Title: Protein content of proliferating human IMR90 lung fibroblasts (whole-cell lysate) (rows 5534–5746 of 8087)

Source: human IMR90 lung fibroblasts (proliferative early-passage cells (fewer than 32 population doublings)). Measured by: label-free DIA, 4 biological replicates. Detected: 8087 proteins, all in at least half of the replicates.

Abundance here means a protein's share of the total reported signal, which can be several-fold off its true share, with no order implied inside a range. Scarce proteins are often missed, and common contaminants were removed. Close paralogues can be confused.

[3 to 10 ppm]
Gene	Protein id	Name
ABCA1	O95477	Phospholipid-transporting ATPase ABCA1
ACAD11	Q709F0	Acyl-CoA dehydrogenase family member 11
ACAD8	Q9UKU7	Isobutyryl-CoA dehydrogenase, mitochondrial
ADAM17	P78536	Disintegrin and metalloproteinase domain-containing protein 17
ADCY9	O60503	Adenylate cyclase type 9
AFF4	Q9UHB7	AF4/FMR2 family member 4
AGPAT2	O15120	1-acyl-sn-glycerol-3-phosphate acyltransferase beta
AKAP10	O43572	A-kinase anchor protein 10, mitochondrial
AKAP8L	Q9ULX6	A-kinase anchor protein 8-like
ALG13	Q9NP73	UDP-N-acetylglucosamine transferase subunit ALG13
ALPK2	Q86TB3	Alpha-protein kinase 2
ANAPC5	Q9UJX4	Anaphase-promoting complex subunit 5
ANKRD40	Q6AI12	Ankyrin repeat domain-containing protein 40
ANKRD54	Q6NXT1	Ankyrin repeat domain-containing protein 54
AP4E1	Q9UPM8	AP-4 complex subunit epsilon-1
APBB2	Q92870	Amyloid beta precursor protein binding family B member 2
APOO	Q9BUR5	MICOS complex subunit MIC26
ARL6IP6	Q8N6S5	ADP-ribosylation factor-like protein 6-interacting protein 6
ATRAID	Q6UW56	All-trans retinoic acid-induced differentiation factor
BCKDHA	P12694	2-oxoisovalerate dehydrogenase subunit alpha, mitochondrial
BMP1	P13497	Bone morphogenetic protein 1
BRK1	Q8WUW1	Protein BRICK1
BTBD9	Q96Q07	BTB/POZ domain-containing protein 9
BUB1B	O60566	Mitotic checkpoint serine/threonine-protein kinase BUB1 beta
C18orf21	Q32NC0	UPF0711 protein C18orf21
C2CD5	Q86YS7	C2 domain-containing protein 5
CASS4	Q9NQ75	Cas scaffolding protein family member 4
CCNC	P24863	Cyclin-C
CCNDBP1	O95273	Cyclin-D1-binding protein 1
CCNL1	Q9UK58	Cyclin-L1
CDK13	Q14004	Cyclin-dependent kinase 13
CDK14	O94921	Cyclin-dependent kinase 14
CDK16	Q00536	Cyclin-dependent kinase 16
CEP192	Q8TEP8	Centrosomal protein of 192 kDa
CEP55	Q53EZ4	Centrosomal protein of 55 kDa
CETN2	P41208	Centrin-2
CLDN4	O14493	Claudin-4
CLEC16A	A0A8V8TR67	C-type lectin domain containing 16A
CMTR2	Q8IYT2	Cap-specific mRNA (nucleoside-2'-O-)-methyltransferase 2
COL11A1	P12107	Collagen alpha-1(XI) chain
COQ6	Q9Y2Z9	Ubiquinone biosynthesis monooxygenase COQ6, mitochondrial
CRIPT	Q9P021	Cysteine-rich PDZ-binding protein
CRISPLD2	Q9H0B8	Cysteine-rich secretory protein LCCL domain-containing 2
CRYBG1	Q9Y4K1	Beta/gamma crystallin domain-containing protein 1
CTNNAL1	Q9UBT7	Alpha-catulin
CYB561A3	Q8NBI2	Lysosomal membrane ascorbate-dependent ferrireductase CYB561A3
CYP27A1	Q02318	Sterol 26-hydroxylase, mitochondrial
CYTH3	O43739	Cytohesin-3
DAP	P51397	Death-associated protein 1
DCTPP1	Q9H773	dCTP pyrophosphatase 1
DENND2B	P78524	DENN domain-containing protein 2B
DENND5A	Q6IQ26	DENN domain-containing protein 5A
DGUOK	Q16854	Deoxyguanosine kinase, mitochondrial
DHODH	Q02127	Dihydroorotate dehydrogenase (quinone), mitochondrial
DIRAS1	O95057	GTP-binding protein Di-Ras1
DNTTIP1	Q9H147	Deoxynucleotidyltransferase terminal-interacting protein 1
DPF2	Q92785	Zinc finger protein ubi-d4
DPH1	Q9BZG8	2-(3-amino-3-carboxypropyl)histidine synthase subunit 1
DSTYK	Q6XUX3	Dual serine/threonine and tyrosine protein kinase
DTNBP1	Q96EV8	Dysbindin
EHBP1L1	Q8N3D4	EH domain-binding protein 1-like protein 1
EP300	Q09472	Histone acetyltransferase p300
EPB41L5	Q9HCM4	Band 4.1-like protein 5
EVI5	A0A804HIC4	Ecotropic viral integration site 5
EVI5L	Q96CN4	EVI5-like protein
FAM174A	Q8TBP5	Membrane protein FAM174A
FAM234A	Q9H0X4	Protein FAM234A
FHIP2B	Q86V87	FHF complex subunit HOOK-interacting protein 2B
FLYWCH2	Q96CP2	FLYWCH family member 2
FRMD8	Q9BZ67	FERM domain-containing protein 8
FUT8	Q9BYC5	Alpha-(1,6)-fucosyltransferase
GAP43	P17677	Neuromodulin
GEMIN7	Q9H840	Gem-associated protein 7
GGA3	Q9NZ52	ADP-ribosylation factor-binding protein GGA3
GGT7	Q9UJ14	Glutathione hydrolase 7
GINS2	Q9Y248	DNA replication complex GINS protein PSF2
GMFG	O60234	Glia maturation factor gamma
GPALPP1	Q8IXQ4	GPALPP motifs-containing protein 1
GPC6	Q9Y625	Glypican-6
GPR108	Q9NPR9	Protein GPR108
GSTZ1	A0A0C4DFM0	Maleylacetoacetate isomerase
GTF2H3	Q13889	General transcription factor IIH subunit 3
GTPBP2	Q9BX10	GTP-binding protein 2
HACL1	Q9UJ83	2-hydroxyacyl-CoA lyase 1
IER3IP1	Q9Y5U9	Immediate early response 3-interacting protein 1
IGF1R	P08069	Insulin-like growth factor 1 receptor
INTS12	Q96CB8	Integrator complex subunit 12
KAT2A	Q92830	Histone acetyltransferase KAT2A
KATNAL1	Q9BW62	Katanin p60 ATPase-containing subunit A-like 1
KIF22	Q14807	Kinesin-like protein KIF22
KLC4	Q9NSK0	Kinesin light chain 4
KLHL11	Q9NVR0	Kelch-like protein 11
KLHL20	Q9Y2M5	Kelch-like protein 20
KLHL22	Q53GT1	Kelch-like protein 22
KLHL42	Q9P2K6	Kelch-like protein 42
KLHL9	Q9P2J3	Kelch-like protein 9
LARP1B	A0A3B3ISF0	La ribonucleoprotein 1B
LGMN	Q99538	Legumain
LRP6	O75581	Low-density lipoprotein receptor-related protein 6
MAP3K4	Q9Y6R4	Mitogen-activated protein kinase kinase kinase 4
MBD2	Q9UBB5	Methyl-CpG-binding domain protein 2
MEF2D	Q14814	Myocyte-specific enhancer factor 2D
METTL5	Q9NRN9	rRNA N(6)-adenosine-methyltransferase METTL5
MFSD5	Q6N075	Molybdate-anion transporter
MID1IP1	Q9NPA3	Mid1-interacting protein 1
MOSPD1	Q9UJG1	Motile sperm domain-containing protein 1
MRPL32	Q9BYC8	Large ribosomal subunit protein bL32m
MTFR1L	Q9H019	Mitochondrial fission regulator 1-like
MTG1	Q9BT17	Mitochondrial ribosome-associated GTPase 1
NAGLU	P54802	Alpha-N-acetylglucosaminidase
NAV3	Q8IVL0	Neuron navigator 3
NDN	Q99608	Necdin
NEK3	P51956	Serine/threonine-protein kinase Nek3
NFAT5	O94916	Nuclear factor of activated T-cells 5
NOM1	Q5C9Z4	Nucleolar MIF4G domain-containing protein 1
NR1H2	P55055	Oxysterols receptor LXR-beta
NRBF2	Q96F24	Nuclear receptor-binding factor 2
NRP2	O60462	Neuropilin-2
NSMCE4A	Q9NXX6	Non-structural maintenance of chromosomes element 4 homolog A
NSUN5	Q96P11	28S rRNA (cytosine-C(5))-methyltransferase
NUP42	O15504	Nucleoporin NUP42
ORC3	Q9UBD5	Origin recognition complex subunit 3
PACS2	Q86VP3	Phosphofurin acidic cluster sorting protein 2
PARL	Q9H300	Presenilin-associated rhomboid-like protein, mitochondrial
PARP2	Q9UGN5	Poly [ADP-ribose] polymerase 2
PARP9	Q8IXQ6	Protein mono-ADP-ribosyltransferase PARP9
PCDH18	Q9HCL0	Protocadherin-18
PEX5	P50542	Peroxisomal targeting signal 1 receptor
PGAP4	Q9BRR3	GPI-N-acetylgalactosamine transferase PGAP4
PGGT1B	P53609	Geranylgeranyl transferase type-1 subunit beta
PHF14	O94880	PHD finger protein 14
PIAS2	O75928	E3 SUMO-protein ligase PIAS2
PISD	Q9UG56	Phosphatidylserine decarboxylase proenzyme, mitochondrial
PKLR	P30613	Pyruvate kinase PKLR
PLCB1	Q9NQ66	1-phosphatidylinositol 4,5-bisphosphate phosphodiesterase beta-1
PLD2	O14939	Phospholipase D2
PLEKHA5	Q9HAU0	Pleckstrin homology domain-containing family A member 5
PLEKHM2	Q8IWE5	Pleckstrin homology domain-containing family M member 2
PLS1	Q14651	Plastin-1
POLR3B	Q9NW08	DNA-directed RNA polymerase III subunit RPC2
PRKAR1B	P31321	cAMP-dependent protein kinase type I-beta regulatory subunit
PRKAR2B	P31323	cAMP-dependent protein kinase type II-beta regulatory subunit
PRRC2B	Q5JSZ5	Protein PRRC2B
PSMB10	P40306	Proteasome subunit beta type-10
PTPRJ	Q12913	Receptor-type tyrosine-protein phosphatase eta
RAB29	O14966	Ras-related protein Rab-7L1
RASA2	Q15283	Ras GTPase-activating protein 2
RGPD8	O14715	RANBP2-like and GRIP domain-containing protein 8
RING1	Q06587	E3 ubiquitin-protein ligase RING1
RNGTT	O60942	mRNA-capping enzyme
RPAP2	Q8IXW5	Putative RNA polymerase II subunit B1 CTD phosphatase RPAP2
RPRD1A	Q96P16	Regulation of nuclear pre-mRNA domain-containing protein 1A
RUFY3	Q7L099	Protein RUFY3
S1PR1	P21453	Sphingosine 1-phosphate receptor 1
SAMD1	Q6SPF0	Sterile alpha motif domain-containing protein 1
SAV1	Q9H4B6	Protein salvador homolog 1
SDSL	Q96GA7	Serine dehydratase-like
SEC11C	Q9BY50	Signal peptidase complex catalytic subunit SEC11C
SELENOO	Q9BVL4	Protein adenylyltransferase SelO, mitochondrial
SELENOS	Q9BQE4	Selenoprotein S
SFT2D3	Q587I9	Vesicle transport protein SFT2C
SGK3	Q96BR1	Serine/threonine-protein kinase Sgk3
SH3RF1	Q7Z6J0	E3 ubiquitin-protein ligase SH3RF1
SH3RF3	Q8TEJ3	E3 ubiquitin-protein ligase SH3RF3
SIN3B	O75182	Paired amphipathic helix protein Sin3b
SLC25A16	P16260	Solute carrier family 25 member 16
SLC30A6	Q6NXT4	Zinc transporter 6
SLC39A11	Q8N1S5	Zinc transporter ZIP11
SLC39A13	Q96H72	Zinc transporter ZIP13
SLC41A3	Q96GZ6	Solute carrier family 41 member 3
SPRY4	Q9C004	Protein sprouty homolog 4
SPRYD3	Q8NCJ5	SPRY domain-containing protein 3
SRCAP	Q6ZRS2	Helicase SRCAP
ST3GAL6	Q9Y274	Type 2 lactosamine alpha-2,3-sialyltransferase
STARD3	Q14849	StAR-related lipid transfer protein 3
STARD7	Q9NQZ5	StAR-related lipid transfer protein 7, mitochondrial
STK11IP	Q8N1F8	Serine/threonine-protein kinase 11-interacting protein
STX17	P56962	Syntaxin-17
SUMF1	Q8NBK3	Formylglycine-generating enzyme
SURF1	Q15526	Surfeit locus protein 1
TAF6	P49848	Transcription initiation factor TFIID subunit 6
TBCK	Q8TEA7	TBC domain-containing protein kinase-like protein
TBPL1	P62380	TATA box-binding protein-like 1
TECPR1	Q7Z6L1	Tectonin beta-propeller repeat-containing protein 1
TERF2	Q15554	Telomeric repeat-binding factor 2
THTPA	Q9BU02	Thiamine-triphosphatase
TMEM161A	Q9NX61	Transmembrane protein 161A
TMEM263	Q8WUH6	Transmembrane protein 263
TMPPE	Q6ZT21	Transmembrane protein with metallophosphoesterase domain
TMUB1	Q9BVT8	Transmembrane and ubiquitin-like domain-containing protein 1
TNFSF4	P23510	Tumor necrosis factor ligand superfamily member 4
TNIK	Q9UKE5	TRAF2 and NCK-interacting protein kinase
TNRC6A	Q8NDV7	Trinucleotide repeat-containing gene 6A protein
TRIM4	Q9C037	E3 ubiquitin-protein ligase TRIM4
TRIQK	Q629K1	Triple QxxK/R motif-containing protein
TSPAN9	O75954	Tetraspanin-9
TVP23C/TVP23B	Q96ET8	Golgi apparatus membrane protein TVP23 homolog C
TYW1	Q9NV66	S-adenosyl-L-methionine-dependent tRNA 4-demethylwyosine synthase TYW1
UPF3B	Q9BZI7	Regulator of nonsense transcripts 3B
USP11	P51784	Ubiquitin carboxyl-terminal hydrolase 11
VPS37C	A5D8V6	Vacuolar protein sorting-associated protein 37C
WDR45	Q9Y484	WD repeat domain phosphoinositide-interacting protein 4
WDR74	Q6RFH5	WD repeat-containing protein 74
XXYLT1	Q8NBI6	Xyloside xylosyltransferase 1
XYLT2	Q9H1B5	Xylosyltransferase 2
YEATS4	O95619	YEATS domain-containing protein 4
YIPF1	Q9Y548	Protein YIPF1
YPEL5	P62699	Protein yippee-like 5
ZDHHC17	Q8IUH5	Palmitoyltransferase ZDHHC17
ZFAND1	Q8TCF1	AN1-type zinc finger protein 1
ZFP91	Q96JP5	E3 ubiquitin-protein ligase ZFP91
ZGPAT	Q8N5A5	Zinc finger CCCH-type with G patch domain-containing protein
ZNF787	Q6DD87	Zinc finger protein 787